Title: Caspase recruitment domain-containing protein 9 (Card9) in Rattus norvegicus

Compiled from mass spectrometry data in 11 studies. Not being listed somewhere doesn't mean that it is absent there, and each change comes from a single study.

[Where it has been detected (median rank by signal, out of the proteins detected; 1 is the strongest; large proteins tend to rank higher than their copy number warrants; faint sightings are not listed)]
NR8383 cells — rank 1100 of 3700 (2 studies, 810 to 1500)
NR8383 macrophages — rank 760 of 1300 (1 study)
PC12 cells — rank 1300 of 3600 (3 studies, 1000 to 2200)
INS-1 cells — rank 2100 of 5000 (1 study)
cultured neuronal cells — rank 3300 of 6300 (1 study)
INS-1E cells — rank 5100 of 10000 (1 study)

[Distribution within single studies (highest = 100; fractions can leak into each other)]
fractions of INS-1E cells: cytoplasm 100, whole 34, nucleus 28, membranes 6

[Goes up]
hippocampus of 8.5-month-old male rats; NHE6 knockout vs wild type: 1.7-fold (n=7)
lung tissue of rats; 3 h after oleic acid vs before treatment: 2-fold (n=3)

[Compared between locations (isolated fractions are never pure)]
Rattus norvegicus INS-1E cells; cytoplasm vs total lysate: 2-fold higher (n=3)
Rattus norvegicus INS-1E cells; membrane fraction vs total lysate: 6.6-fold lower (n=3)